**Precorrin-2 C(20)-methyltransferase (cobI) in Pseudomonas aeruginosa**

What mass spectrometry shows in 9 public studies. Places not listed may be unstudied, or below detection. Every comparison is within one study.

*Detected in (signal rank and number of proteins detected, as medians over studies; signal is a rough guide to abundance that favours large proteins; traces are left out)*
* cultured cells [no. 1500 of 3000 (6 studies, 830 to 2600)]
* cultured cells (Pseudomonas aeruginosa with Pseudomonas phage WCHPA-P1) [no. 1600 of 3400 (1 study)]
* cultured cells (Pseudomonas aeruginosa with Pseudomonas phage phiKZ) [no. 1600 of 3000 (2 studies, 1300 to 1800)]

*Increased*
* Pseudomonas aeruginosa UCBPP-PA14 cells in MOPS minimal medium | nutrient-replete growth vs 48 h nitrogen starvation | 13-fold (n=4)

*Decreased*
* Pseudomonas aeruginosa UCBPP-PA14 cells in MOPS minimal medium | 24 h carbon starvation (after nitrogen starvation) vs 48 h nitrogen starvation | 3.8-fold (n=4)